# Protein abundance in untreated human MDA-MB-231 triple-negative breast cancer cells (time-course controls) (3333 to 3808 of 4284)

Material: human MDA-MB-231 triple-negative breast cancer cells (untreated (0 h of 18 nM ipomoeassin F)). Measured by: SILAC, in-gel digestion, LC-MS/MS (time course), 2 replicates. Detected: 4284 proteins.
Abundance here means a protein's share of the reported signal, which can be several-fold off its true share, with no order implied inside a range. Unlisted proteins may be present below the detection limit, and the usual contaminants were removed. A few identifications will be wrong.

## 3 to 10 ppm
ABHD6 [Q9BV23]; AGPAT1 [Q99943]; ALG13 [Q9NP73]; APOD [P05090]; AQR [O60306]; ARIH2 [O95376]; CCDC59 [Q9P031]; DESI1 [Q6ICB0]; DHRS7 [Q9Y394]; EI24 [O14681]; GGCX [P38435]; HIF1AN [Q9NWT6]; HLA-E [P13747]; HOMER3 [Q9NSC5]; ISCA2 [Q86U28]; ISOC2 [Q96AB3]; KCTD5 [Q9NXV2]; KRAS [P01116]; LRRC8A [Q8IWT6].
MAP7D1 [Q3KQU3]; MARCHF5 [Q9NX47]; MEN1 [O00255]; METTL26 [Q96S19]; MFF [Q9GZY8]; MORF4L2 [Q15014]; NRBF2 [Q96F24]; NT5C [Q8TCD5]; PIGK [Q92643]; PLAT [P00750]; PPP1R8 [Q12972]; REEP6 [Q96HR9]; RMDN3 [Q96TC7]; SLC12A2 [P55011]; SMCHD1 [A6NHR9]; SPRY2 [O43597]; STEEP1 [Q9H5V9]; TRIM38 [O00635]; TRUB1 [Q8WWH5].
ULBP2/RAET1L/RAET1G [Q9BZM5]; WAC [Q9BTA9]; YARS2 [Q9Y2Z4].

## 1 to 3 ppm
ACBD6 [Q9BR61]; ACOX1 [Q15067]; ACTMAP [Q5BKX5]; ADAM10 [O14672]; ADAM9 [Q13443]; ADGRF5 [Q8IZF2]; ADIRF [Q15847]; ADPGK [Q9BRR6]; AFDN [P55196]; AHCTF1 [Q8WYP5]; AKAP13 [Q12802]; AKAP8L [Q9ULX6]; ALG1 [Q9BT22]; AMFR [Q9UKV5]; ANAPC16 [Q96DE5]; ANAPC5 [Q9UJX4]; ANKMY2 [Q8IV38]; AP1G2 [O75843]; APLP2 [Q06481]; APOOL [Q6UXV4]; ARFGEF2 [Q9Y6D5]; ARHGAP5 [Q13017]; ARHGEF28 [Q8N1W1]; ASAP1 [Q9ULH1].
ASCC1 [Q8N9N2]; ATAD2 [Q6PL18]; ATG5 [Q9H1Y0]; ATP11C [Q8NB49]; ATP2C1 [P98194]; ATXN3 [P54252]; BABAM2 [Q9NXR7]; BAG5 [Q9UL15]; BCAP29 [Q9UHQ4]; BCL10 [O95999]; BCL7B/BCL7A [Q9BQE9]; BECN1 [Q14457]; BICD2 [Q8TD16]; BLOC1S3 [Q6QNY0]; BLOC1S5 [Q8TDH9]; BLTP3B [A0JNW5]; BOLA3 [Q53S33]; BORCS7 [Q96B45]; BPHL [Q86WA6]; BRCC3 [P46736]; BTRC/FBXW11 [Q9Y297]; BUD23 [O43709]; C17orf75 [Q9HAS0]; C1D [Q13901].
C1GALT1 [Q9NS00]; C8orf82 [Q6P1X6]; CALCOCO2 [Q13137]; CAMLG [P49069]; CARD16 [Q5EG05]; CASP4 [P49662]; CAV2 [P51636]; CCDC134 [Q9H6E4]; CCDC25 [Q86WR0]; CCNDBP1 [O95273]; CCZ1/CCZ1B [P86791]; CD82 [P27701]; CDC16 [Q13042]; CDC23 [Q9UJX2]; CDC26 [Q8NHZ8]; CDC42BPA [Q5VT25]; CDC42BPB [Q9Y5S2]; CDYL [Q9Y232]; CENPB [P07199]; CEP41 [Q9BYV8]; CEP55 [Q53EZ4]; CFAP298 [P57076]; CHAF1B [Q13112]; CHAMP1 [Q96JM3].
CHCHD1 [Q96BP2]; CHCHD4 [Q8N4Q1]; CHM [P24386]; CHURC1 [Q8WUH1]; CIT [O14578]; CKAP2 [Q8WWK9]; CLASP2 [O75122]; CLCN3 [P51790]; CLCN7 [P51798]; CLU [P10909]; COL13A1 [Q5TAT6]; COMMD10 [Q9Y6G5]; COPRS [Q9NQ92]; COQ9 [O75208]; CRABP2 [P29373]; CRADD [P78560]; CTNNBIP1 [Q9NSA3]; CTSL [P07711]; CUEDC2 [Q9H467]; CYBC1 [Q9BQA9]; DAPK3 [O43293]; DBR1 [Q9UK59]; DCP1A [Q9NPI6]; DDI2 [Q5TDH0].
DEF6 [Q9H4E7]; DEGS1 [O15121]; DHRS11 [Q6UWP2]; DMAP1 [Q9NPF5]; DNAJC11 [Q9NVH1]; DNAJC17 [Q9NVM6]; DPY19L1 [Q2PZI1]; DUSP14 [O95147]; ECSIT [Q9BQ95]; EDC3 [Q96F86]; EFL1 [Q7Z2Z2]; EHBP1L1 [Q8N3D4]; ELP3 [Q9H9T3]; ENPP4 [Q9Y6X5]; EPM2AIP1 [Q7L775]; EPS15 [P42566]; ERAL1 [O75616]; ERCC3 [P19447]; ERGIC2 [Q96RQ1]; EXOC2 [Q96KP1]; EXOC4 [Q96A65]; EXOC8 [Q8IYI6]; F8A1 [P23610]; FADS1 [O60427].
FAM111B [Q6SJ93]; FAM76B [Q5HYJ3]; FAM98C [Q17RN3]; FBXL12 [Q9NXK8]; FDX2 [Q6P4F2]; FHIT [P49789]; FHOD1 [Q9Y613]; FIBP [O43427]; FRMD6 [Q96NE9]; FTO [Q9C0B1]; FUNDC2 [Q9BWH2]; FYCO1 [Q9BQS8]; GEMIN6 [Q8WXD5]; GGH [Q92820]; GINS2 [Q9Y248]; GLA [P06280]; GLIPR1 [P48060]; GNAI1 [P63096]; GNAQ [P50148]; GNPDA2 [Q8TDQ7]; GOLGA2 [Q08379]; GOLGB1 [Q14789]; GOLIM4 [O00461]; GPR89B/GPR89A [P0CG08].
GSTM2 [P28161]; GTF2H2C/GTF2H2 [Q6P1K8]; GTPBP1 [O00178]; GUK1 [Q16774]; GULP1 [Q9UBP9]; GUSB [P08236]; HACD2 [Q6Y1H2]; HARS2 [P49590]; HAUS1 [Q96CS2]; HDDC2 [Q7Z4H3]; HDDC3 [Q8N4P3]; HDGFL3 [Q9Y3E1]; HDHD3 [Q9BSH5]; HEATR1 [Q9H583]; HECTD1 [Q9ULT8]; HECTD3 [Q5T447]; HINT3 [Q9NQE9]; HIP1R [O75146]; HNRNPLL [Q8WVV9]; HPSE [Q9Y251]; HSD17B7 [P56937]; HSF1 [Q00613]; HTATIP2 [Q9BUP3]; HUS1 [O60921].
IFT27 [Q9BW83]; IPO8 [O15397]; IRF2BP1 [Q8IU81]; IRF2BPL [Q9H1B7]; IRF3 [Q14653]; JAGN1 [Q8N5M9]; JUNB [P17275]; KAT7 [O95251]; KBTBD2 [Q8IY47]; KCTD10 [Q9H3F6]; KIF20A [O95235]; KIF23 [Q02241]; KNSTRN [Q9Y448]; KNTC1 [P50748]; LGALS7 [P47929]; LGALSL [Q3ZCW2]; LSM14B [Q9BX40]; LTV1 [Q96GA3]; LYRM2 [Q9NU23]; MACO1 [Q8N5G2]; MAD1L1 [Q9Y6D9]; MAEA [Q7L5Y9]; MAGI1 [Q96QZ7]; MAOA [P21397].
MAP3K20 [Q9NYL2]; MAP4K4/TNIK [O95819]; MBD2 [Q9UBB5]; MBLAC2 [Q68D91]; MDC1 [Q14676]; MED11 [Q9P086]; MED14 [O60244]; MED16 [Q9Y2X0]; MED17 [Q9NVC6]; MED22 [Q15528]; MED31 [Q9Y3C7]; MEMO1 [Q9Y316]; METTL1 [Q9UBP6]; METTL2B [Q6P1Q9]; METTL5 [Q9NRN9]; MFGE8 [Q08431]; MGLL [Q99685]; Mgu [P10746]; MINPP1 [Q9UNW1]; MIS12 [Q9H081]; MLST8 [Q9BVC4]; MMAB [Q96EY8]; MMADHC [Q9H3L0]; MMTAG2 [Q9BU76].
MND1 [Q9BWT6]; MPC2 [O95563]; MPV17L2 [Q567V2]; MRM1 [Q6IN84]; MRPS11 [P82912]; MSI2 [Q96DH6]; MT-ND4 [P03905]; MTARC2 [Q969Z3]; MTMR1 [Q13613]; MTRR [Q9UBK8]; MYL6B [P14649]; NAA30 [Q147X3]; NCBP3 [Q53F19]; NCK1 [P16333]; NDFIP2 [Q9NV92]; NDUFB7 [P17568]; NECAP1 [Q8NC96]; NEDD1 [Q8NHV4]; NELFA [Q9H3P2]; NHEJ1 [Q9H9Q4]; NMD3 [Q96D46]; NMNAT1 [Q9HAN9]; NOM1 [Q5C9Z4]; NOP14 [P78316].
NT5DC1 [Q5TFE4]; NUDCD3 [Q8IVD9]; OCC1 [Q8TAD7]; OCRL [Q01968]; ORC6 [Q9Y5N6]; ORMDL2/ORMDL1 [Q53FV1]; OTUD4 [Q01804]; OTULIN [Q96BN8]; OVCA2 [Q8WZ82]; PACSIN3 [Q9UKS6]; PDCL [Q13371]; PDIA5 [Q14554]; PDPR [Q8NCN5]; PEF1 [Q9UBV8]; PEX3 [P56589]; PGM2L1 [Q6PCE3]; PHF6 [Q8IWS0]; PIGBOS1 [A0A0B4J2F0]; PIGR [P01833]; PIGS [Q96S52]; PIP4K2C [Q8TBX8]; PLAU [P00749]; PMF1 [Q6P1K2]; PNMA1 [Q8ND90].
POLR3C [Q9BUI4]; POLR3F [Q9H1D9]; PPAN [Q9NQ55]; PPFIA1 [Q13136]; PPIL3 [Q9H2H8]; PPP1R11 [O60927]; PPP2R5A [Q15172]; PPP2R5C [Q13362]; PPTC7 [Q8NI37]; PRKAB2 [O43741]; PRKCD [Q05655]; PRKCI [P41743]; PRPF18 [Q99633]; PRPF38A [Q8NAV1]; PRTFDC1 [Q9NRG1]; PRXL2B [Q8TBF2]; PSEN1/PSEN2 [P49768]; PTBP3 [O95758]; PTDSS2 [Q9BVG9]; PTGES2 [Q9H7Z7]; PTP4A1 [Q93096]; PTPMT1 [Q8WUK0]; PTPN14 [Q15678]; PTS [Q03393].
PUM1 [Q14671]; PUS7 [Q96PZ0]; QRICH1 [Q2TAL8]; RAB12 [Q6IQ22]; RAB24 [Q969Q5]; RAB2B [Q8WUD1]; RAB30 [Q15771]; RAB31 [Q13636]; RAB43 [Q86YS6]; RAB4B [P61018]; RAP2C [Q9Y3L5]; RASA1 [P20936]; RBFOX1/RBFOX2/RBFOX3 [Q9NWB1]; RBM33 [Q96EV2]; RBM7 [Q9Y580]; RCSD1 [Q6JBY9]; RDH13 [Q8NBN7]; RFT1 [Q96AA3]; RGPD3/RGPD4/RGPD1/… [A6NKT7]; RHOF [Q9HBH0]; RIGI [O95786]; RNF213 [Q63HN8]; RPL26L1 [Q9UNX3]; RPP14 [O95059].
RPRD2 [Q5VT52]; RPS19BP1 [Q86WX3]; RPUSD2 [Q8IZ73]; RRP8 [O43159]; RTN2 [O75298]; RYBP [Q8N488]; S100A3 [P33764]; SCAF11 [Q99590]; SCYL2 [Q6P3W7]; SEC14L2 [O76054]; SEC24B [O95487]; SELENOK [Q9Y6D0]; SELENOS [Q9BQE4]; SERINC1 [Q9NRX5]; SFT2D3 [Q587I9]; SGPP1 [Q9BX95]; SH2D4A [Q9H788]; SHC1/SHC2 [P29353]; SHMT1 [P34896]; SHOC2 [Q9UQ13]; SHTN1 [A0MZ66]; SIRT2 [Q8IXJ6]; SIRT5 [Q9NXA8]; SLC20A1 [Q8WUM9].
SLC25A12 [O75746]; SLC30A6 [Q6NXT4]; SLC30A7 [Q8NEW0]; SLC44A2 [Q8IWA5]; SLC4A2 [P04920]; SLC67A1 [Q96BI1]; SLC9A6 [Q92581]; SLPI [P03973]; SLX9 [Q9NSI2]; SNF8 [Q96H20]; SNX15 [Q9NRS6]; SP1 [P08047]; SPC25 [Q9HBM1]; SPEN [Q96T58]; SPINT2 [O43291]; SRFBP1 [Q8NEF9]; SRRM1 [Q8IYB3]; SS18 [Q15532]; STOM [P27105]; STRIP1/STRIP2 [Q5VSL9]; STRN4 [Q9NRL3]; STX17 [P56962]; SUGP1 [Q8IWZ8]; SUPV3L1 [Q8IYB8].
SURF1 [Q15526]; SUZ12 [Q15022]; SYAP1 [Q96A49]; SYMPK [Q92797]; SYNM [O15061]; TAMM41 [Q96BW9]; TBC1D15 [Q8TC07]; TBC1D17 [Q9HA65]; TBC1D23 [Q9NUY8]; TBC1D5 [Q92609]; TBPL1 [P62380]; TCEAL4 [Q96EI5]; TFB1M [Q8WVM0]; TFIP11 [Q9UBB9]; THOC1 [Q96FV9]; TMEM245 [Q9H330]; TMEM65 [Q6PI78]; TMEM87A [Q8NBN3]; TMF1 [P82094]; TMT1A [Q9H8H3]; TNFRSF12A [Q9NP84]; TOM1 [O60784]; TOMM5 [Q8N4H5]; TOP2B [Q02880].
TOX4/TOX/TOX3 [O94842]; TP53 [P04637]; TP53BP1 [Q12888]; TPCN1 [Q9ULQ1]; TPMT [P51580]; TPRG1L [Q5T0D9]; TRAM2 [Q15035]; TRAPPC2L [Q9UL33]; TRIAP1 [O43715]; TRIM47 [Q96LD4]; TSPAN8 [P19075]; TXLNG [Q9NUQ3]; TYMP [P19971]; UBA3 [Q8TBC4]; UBE2G1 [P62253]; UBE3C [Q15386]; UBP1/TFCP2 [Q9NZI7]; UBR2 [Q8IWV8]; UEVLD [Q8IX04]; UFL1 [O94874]; UNC119B [A6NIH7]; UPF3B [Q9BZI7]; USP19 [O94966]; USP24 [Q9UPU5].
UTP14A [Q9BVJ6]; UTP23 [Q9BRU9]; UTP3 [Q9NQZ2]; VMA22 [Q96NT0]; VPS16 [Q9H269]; VPS26C [O14972]; VPS33B [Q9H267]; VTI1A [Q96AJ9]; WAPL [Q7Z5K2]; WASHC3 [Q9Y3C0]; WDFY3 [Q8IZQ1]; WDR26 [Q9H7D7]; WDR83 [Q9BRX9]; WIPI2 [Q9Y4P8]; WNK1 [Q9H4A3]; WRAP53 [Q9BUR4]; WTAP [Q15007]; YME1L1 [Q96TA2]; YPEL5 [P62699]; ZC3H4 [Q9UPT8]; ZDHHC5 [Q9C0B5]; ZFAND1 [Q8TCF1]; ZFAND5 [O76080]; ZMYND8 [Q9ULU4].
ZNF22 [P17026]; ZNF511 [Q8NB15]; ZNF638 [Q14966].